PGLS (6-phosphogluconolactonase), Bos taurus [Q2TBQ8]

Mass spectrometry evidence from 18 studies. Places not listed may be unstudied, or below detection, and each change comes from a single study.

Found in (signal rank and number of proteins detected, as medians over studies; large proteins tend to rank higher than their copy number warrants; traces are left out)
  cumulus cells	no. 330 of 2100 (1 study)
  submandibular gland	no. 530 of 3100 (1 study)
  oocytes	no. 330 of 840 (1 study)
  endometrial epithelial cells	no. 520 of 1700 (1 study)
  MDBK cells (Bos taurus with Caprine alphaherpesvirus 1)	no. 710 of 3100 (1 study)
  MDBK cells	no. 720 of 3100 (1 study)
  vitreous humor	no. 500 of 1200 (1 study)
  granulosa cells	no. 1000 of 4100 (1 study)
  testis	no. 1100 of 4400 (1 study)
  kidney	no. 1200 of 5200 (1 study)
  rumen epithelium	no. 920 of 3000 (1 study)
  anterior pituitary	no. 1100 of 3800 (1 study)
  liver	no. 480 of 720 (1 study)
  corpus luteum	no. 880 of 1700 (1 study)
  arcuate nucleus	no. 1500 of 4300 (1 study)
  peripheral blood lymphocytes	no. 1100 of 1900 (1 study)
  embryo	no. 1100 of 1700 (1 study)

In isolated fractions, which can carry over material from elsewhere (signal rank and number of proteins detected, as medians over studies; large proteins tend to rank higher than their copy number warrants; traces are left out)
  vitreous humor, extracellular vesicles	no. 260 of 970 (1 study)
  uterine fluid, extracellular vesicles	no. 570 of 2100 (1 study)

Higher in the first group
  heat inactivation after EV depletion vs no heat inactivation [small extracellular vesicles isolated by ultracentrifugation from foetal bovine serum]: 2× (n=3)

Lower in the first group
  pregnancy month 1-2 vs estrous cycle day 8-12 [corpus luteum of German Fleckvieh dairy cows]: 1.7× (n=8)